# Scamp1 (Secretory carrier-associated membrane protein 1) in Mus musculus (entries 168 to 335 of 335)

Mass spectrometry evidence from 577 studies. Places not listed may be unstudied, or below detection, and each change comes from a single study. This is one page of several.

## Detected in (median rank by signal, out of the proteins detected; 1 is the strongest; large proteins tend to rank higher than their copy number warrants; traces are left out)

* ileum | #2800 of 6100 (1 study)
* sciatic nerve | #3000 of 6700 (4 studies, 2100 to 3400)
* stomach | #3300 of 7700 (3 studies, 2900 to 4000)
* NSC-34 cells | #3000 of 6300 (1 study)
* bEnd.3 cells | #2700 of 5300 (2 studies, 2100 to 3400)
* splenic red pulp macrophages | #3000 of 6400 (1 study)
* subcutaneous adipose tissue | #3600 of 8700 (1 study)
* large intestine | #3300 of 7300 (1 study)
* kidney tubules | #3000 of 6100 (2 studies)
* lung tumor | #2700 of 5000 (2 studies, 2400 to 3000)
* cortical GFP-negative cells | #2600 of 4700 (1 study)
* immortalized macrophages | #2700 of 4900 (1 study)
* primary myoblasts | #2700 of 5000 (2 studies, 2300 to 3200)
* forepaw | #2300 of 3500 (1 study)
* RAW264.7 cells | #2900 of 5300 (3 studies, 2400 to 3400)
* AML cells | #2900 of 5600 (1 study)
* embryonic fibroblasts | #2900 of 5500 (19 studies, middle half 1900 to 3600)
* small intestine epithelium | #2800 of 4900 (1 study)
* Y1 cells | #2300 of 3400 (1 study)
* NCU10K cells | #2400 of 3600 (1 study)
* primary hepatocytes | #2800 of 4900 (2 studies, 2600 to 3000)
* cardiac outflow tract | #3200 of 6200 (1 study)
* spermatogonia | #3400 of 7300 (1 study)
* pericytes | #2800 of 5000 (1 study)
* muscle stem cells | #3100 of 5900 (2 studies, 2900 to 3300)
* visceral adipose tissue | #3800 of 8700 (1 study)
* preosteoclasts | #3100 of 5600 (1 study)
* T cells | #3500 of 7400 (1 study)
* skin fibroblasts | #3000 of 5400 (1 study)
* epididymal white adipose tissue | #3100 of 5500 (4 studies, 2500 to 3700)
* posterior presomitic mesoderm | #3600 of 7400 (1 study)
* lineage-negative bone marrow cells | #2700 of 4000 (1 study)
* CLU177 cells | #2700 of 4100 (1 study)
* mIMCD-3 cells | #3000 of 5100 (2 studies, 2500 to 3500)
* intestinal crypts | #2700 of 4100 (1 study)
* AML12 cells | #2700 of 4100 (3 studies, 2000 to 4400)
* N9 microglia | #3400 of 6300 (1 study)
* 8-cell embryo | #2700 of 3900 (2 studies, 1700 to 3700)
* lung fibroblasts | #3600 of 7100 (1 study)
* bone marrow monocytes | #2800 of 4200 (1 study)
* quadriceps muscle | #2800 of 4200 (2 studies, 2200 to 3500)
* kidney medullary cells | #2900 of 4200 (1 study)
* subcutaneous white adipose tissue | #3700 of 6900 (2 studies, 3400 to 3900)
* pancreatic epithelial cells | #3200 of 5400 (1 study)
* spinal cord neural stem cells | #3200 of 5400 (1 study)
* gastruloids | #3300 of 5500 (1 study)
* spleen | #3900 of 7400 (8 studies, middle half 3400 to 4300)
* embryo head | #3900 of 7400 (1 study)
* preMegE bone marrow progenitors | #2900 of 4200 (1 study)
* B16-F10 cells | #3900 of 7400 (1 study)
* blood progenitor cells | #4100 of 8300 (1 study)
* head | #3500 of 5800 (1 study)
* neural stem cells | #3800 of 6500 (2 studies, 2600 to 4900)
* diaphragm | #3700 of 6100 (1 study)
* bone marrow | #3600 of 5800 (2 studies, 1700 to 5500)
* somites | #4100 of 7500 (1 study)
* anterior presomitic mesoderm | #4200 of 7500 (1 study)
* C2C12 cells | #4100 of 7200 (1 study)
* forearm bone | #3900 of 6400 (1 study)
* blood myeloid cells | #3900 of 6000 (1 study)
* BMA3.1A7 cells | #3700 of 5500 (1 study)
* MH22a cells | #4100 of 6300 (1 study)
* intestine | #4700 of 7800 (2 studies, 4600 to 4700)
* small intestine | #4600 of 6900 (1 study)
* pluripotent stem cells | #4800 of 7000 (1 study)
* mammary xenograft tumor (Homo sapiens with Mus musculus) | #5200 of 8300 (1 study)

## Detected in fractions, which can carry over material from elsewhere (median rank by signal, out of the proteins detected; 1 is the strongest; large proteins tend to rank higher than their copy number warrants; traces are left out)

* B16-F1R2 cells, extracellular vesicles | #120 of 1500 (1 study)
* hippocampus, cytosol | #260 of 7800 (1 study)
* testis, extracellular vesicles | #84 of 500 (1 study)
* B16-F1 cells, extracellular vesicles | #150 of 1500 (1 study)
* bone marrow-derived dendritic cells, phagosomes | #190 of 2300 (1 study)
* cerebral cortex, cytosol | #380 of 8200 (1 study)
* B16-F10 cells, extracellular vesicles | #200 of 1500 (1 study)
* cortical neurons, membranes | #250 of 1900 (1 study)
* cortical neuron neurites, neurites | #390 of 4500 (1 study)
* brain microvessels, microvascular fragments | #560 of 9100 (1 study)
* brain, synaptosomes | #260 of 1800 (1 study)
* inferior colliculus, synaptosome-enriched P2 fraction | #430 of 4700 (1 study)
* hippocampus, synaptosomes | #400 of 3900 (6 studies, 270 to 710)
* cerebellum, synaptic membranes | #370 of 3000 (1 study)
* cerebral cortex, synaptosomes | #540 of 6400 (2 studies, 290 to 790)
* dental epithelium, nucleus | #300 of 2000 (1 study)
* cortical neuron soma, soma | #520 of 5800 (1 study)
* striatum, synaptic membranes | #360 of 2700 (2 studies, 270 to 450)
* hippocampus, synaptic membranes | #380 of 2900 (1 study)
* RAW264.7 cells, phagosomes | #380 of 2800 (1 study)
* dental epithelium, cytoplasm | #210 of 790 (1 study)
* hippocampus, FACS-sorted mossy fiber synaptosomes | #380 of 2400 (1 study)
* retina, membranes | #390 of 2600 (2 studies, 320 to 460)
* prefrontal cortex, synaptic membranes | #430 of 3100 (1 study)
* hippocampus, autophagic vesicles | #350 of 1800 (1 study)
* bone marrow-derived macrophages, phagosomes | #390 of 2100 (1 study)
* cerebral cortex, synaptoneurosomes | #660 of 5500 (2 studies, 560 to 750)
* forebrain, integral membranes | #410 of 1900 (1 study)
* cerebellar neurons, axons | #310 of 1100 (1 study)
* striatum synaptosomes, synaptosomes | #470 of 2500 (1 study)
* heart, membranes | #500 of 2700 (1 study)
* frontal cortex, synaptosomes | #530 of 3000 (1 study)
* hippocampus, P2 membrane fraction | #610 of 2900 (1 study)
* synaptosomes | #640 of 3000 (1 study)
* brain, synaptoneurosomes | #780 of 4300 (1 study)
* striatum, synaptosomes | #1100 of 7800 (1 study)
* brain, mitochondria | #670 of 3100 (1 study)
* brain, membranes | #780 of 3900 (3 studies, 640 to 850)
* lung, integral membranes | #590 of 2200 (1 study)
* GT1-7 cells, light organelle pellet | #800 of 3500 (1 study)
* brain, synaptic vesicles | #760 of 3100 (1 study)
* GT1-7 cells, mitochondria | #940 of 3400 (1 study)
* bone marrow, membranes | #1500 of 8500 (1 study)
* small intestinal epithelial cells, membranes | #1900 of 6400 (1 study)

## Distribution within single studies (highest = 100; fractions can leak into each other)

* brain 100, kidney 31, liver 23
* intestinal crypt (Paneth cell-enriched) 100, intestinal smooth muscle 43, intestinal villus 17
* lung 100, kidney 69
* cultured microglia 100, BV-2 cells 61, microglia 26
* brain 100, kidney 30, liver 28
* brain 100, stomach 23, large intestine 22, lung 15, down to heart 8
* dorsal spinal cord 100, paw skin 33, dorsal root ganglion 19, sciatic nerve 19
* fractions of 4T1 cells: 2800 g pellet 100, large extracellular vesicles 42, blebbisomes 30, small extracellular vesicles 20, down to motile vesicles 11

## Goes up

* flow-sorted bone marrow neutrophils of adult mice | Candida albicans infection (5 days) vs PBS injection | 2.4× (n=3)
* primary CD4+ T cells from mice transduced with an empty vector | CD3/CD28 activation for 48 h vs non-stimulated, empty vector | 1.8× (n=4)
* cerebellum of adult mice | insulin glargine vs vehicle, in Atm knockout | 1.8× (n=3)
* mouse embryonic fibroblasts and early iPSC colonies during reprogramming with Yamanaka factors | CYLD-deficient vs wild-type, day 3 of reprogramming | 1.7× (n=3)
* mouse embryonic stem cells (E14TG2a) differentiated towards epiblast-like cells | 24 h of epiblast-like cell induction vs untreated | 2.6× (n=4)
* mouse embryonic stem cells (E14TG2a) differentiated towards epiblast-like cells | 48 h of epiblast-like cell induction vs untreated | 3.1× (n=4)
* mouse embryonic stem cells (E14TG2a) differentiated towards epiblast-like cells | 72 h of epiblast-like cell induction vs untreated | 6.1× (n=4)
* mouse E14Tg2a embryonic stem cells | 2iL to serum/LIF for 7 days vs 2iL | 1.5× (n=3)
* mouse E14 embryonic stem cells | mTOR inhibitor (48 h) vs untreated | 2.9× (n=3)
* epididymal visceral white adipose tissue of mice | 4 weeks high-fat diet then 4 weeks chow vs 8 weeks regular chow | 2.5× (n=5)
* mouse embryonic stem cell-derived gastruloids | 120 h vs 0 h | 1.7× (n=3)
* neutrophils differentiated from mouse Hoxb8 cells for 4 days vs mouse Hoxb8 cell-derived progenitors, before differentiation | day 4 neutrophils vs day 0 progenitors, control cells | 4.1× (n=3)
* mini-gut organoids grown from mouse Lgr5+ intestinal stem cells in Matrigel | differentiated enterocyte-like state (Wnt inhibition with IWP-2) vs crypt-like state (Wnt stimulation with CHIR99021) | 2.1× (n=3)
* mini-gut organoids grown in Matrigel from mouse Lgr5+ intestinal stem cells | differentiated (Wnt inhibition, IWP-2) vs crypt-like (Wnt stimulation, CHIR99021) | 2.1× (n=3)
* liver of C57BL/6N-background mice | Apc/Smad4 intestinal cancer cachexia vs wild-type littermates, females | 1.4× (n=2)
* liver of C57BL/6N-background mice | Apc/Smad4 intestinal cancer cachexia vs wild-type littermates, males | 1.4× (n=2)
* liver of BALB/c nude mice | SEKI melanoma xenograft cachexia vs tumour-free controls, males | 1.4× (n=2)
* cytoplasmic fraction of livers from 3-month-old C57BL/6 mice | hepatocyte-specific Atg7 knockout vs control | 1.9×
* oocyte-like cells (mini-oocytes) induced in culture from mouse embryonic stem cells vs fully grown oocytes collected from ovaries of mice | 4F mini-oocytes (day 21) vs in vivo fully grown oocytes | 1.5× (n=3)
* polysome fraction from neocortex of CD-1 mice | E17 vs E15.5 | 1.7× (n=3)
* oocytes isolated from mouse ovaries | postnatal day 5 vs day 2 | 1.7× (n=6)
* tibialis anterior skeletal muscle of adult mice | p300/CBP double knockout (day 5) vs wild type | 1.4× (n=3)
* sorted male germ cells from mouse testis | early pachytene vs zygotene spermatocytes | 2.2× (n=3)
* striatum of mice | R6/2 vs non-carrier, both with astrocyte-targeted ZFP | 1.9× (n=3)

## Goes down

* blastocysts from C57BL/6J female x PWK/PhJ male mice, cultured in vitro from 8-cell embryos vs full-grown oocytes of C57BL/6J female mice | blastocyst vs full-grown oocyte | 2.3× (n=2)
* NP-40 soluble fraction of left ventricles of 14-17 week old mice | Rbm20 P635L knock-in vs wild type | 1.5× (n=6)
* mouse embryonic fibroblast (MEF) cells | osmotic stress (sucrose 450 mosm/L, 24 h) vs control medium, both Bpgm knockdown | 1.8× (n=5)
* oocytes isolated from mouse ovaries | postnatal day 15 vs day 10 | 2.5× (n=6)
* superior mesenteric artery of 14-week-old mice | smooth muscle-specific LRP1 knockout vs wild type | 1.7× (n=4)

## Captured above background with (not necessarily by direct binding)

* streptavidin pull-downs of V5-FZD4-BioID from mouse bEnd.3 brain endothelial cells vs streptavidin pull-downs of GFP-BioID from mouse bEnd.3 brain endothelial cells | FZD4-BioID pull-down vs GFP-BioID pull-down | 5.7× (n=2)
* BioID streptavidin pull-downs from cultured mouse cortical neurons | TGOLN BioID pull-down vs luciferase BioID control | 3× (n=3)
* acyl-biotin exchange pull-downs from immortalized mouse bone marrow-derived macrophages | hydroxylamine-treated vs no-hydroxylamine control, untreated cells | quantified only in untreated HA+ (n=3)
* acyl-biotin exchange pull-downs from immortalized mouse bone marrow-derived macrophages | hydroxylamine-treated vs no-hydroxylamine control, LPS-stimulated cells | quantified only in LPS HA+ (n=3)
* probe-labelled protein pull-downs from mouse PDA530 Met pancreatic cancer cells overexpressing ZDHHC20 | ZDHHC20 Y181G vs wild-type ZDHHC20, both with C18-Bz palmitate probe | quantified only in Y181G ZDHHC20 (n=4)
* streptavidin pull-downs from striatum of adult mice with APEX2 expressed in dopaminergic neurons | APEX2 labeling vs APEX2-negative control | 8.6× (n=4)
* anti-inceptor immunoprecipitates from testis of adult wild-type mice vs anti-IgG isotype control immunoprecipitates from testis of adult wild-type mice | inceptor antibody IP vs isotype control IP | 3.8× (n=6)

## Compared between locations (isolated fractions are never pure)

* extracellular vesicles from mouse 4T1 breast cancer cells | MoVes vs large EVs | 3.8× lower (n=3)
* Mus musculus | dorsal spinal cord vs dorsal root ganglia | 5× higher (n=6)
* laser-capture microdissected regions of mouse small intestine | crypt region (Paneth cell-enriched) vs villi | 5.6× higher (n=3)
* laser-capture microdissected regions of mouse small intestine | crypt region (Paneth cell-enriched) vs smooth muscle | 2.4× higher (n=3)
* Mus musculus | kidney vs brain | 3.2× lower (n=2)
* Mus musculus | kidney vs brain | 3.4× lower (n=2)
* Mus musculus | liver vs brain | 4.3× lower (n=2)
* Mus musculus | liver vs brain | 3.6× lower (n=2)
* Mus musculus membranes | lung vs liver | 5× higher (n=3)
* Mus musculus nuclear extract | lung vs liver, ZT7 | 2.3× higher (n=3)
* Mus musculus | mesangial cells vs endothelial cells | 2× lower (n=5)
* Mus musculus | sorted mast cells vs total peritoneal exudate cells | 3.2× higher (n=6)
* heart tissue of mice | right atrium vs right ventricle | 1.6× higher (n=3)

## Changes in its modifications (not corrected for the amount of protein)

* S112 phosphorylation (Q8K021): ULK1/ULK2 double knockout mouse embryonic fibroblasts | human ULK1 re-expression vs vector control, both starved in HBSS | 7.2× higher (n=5)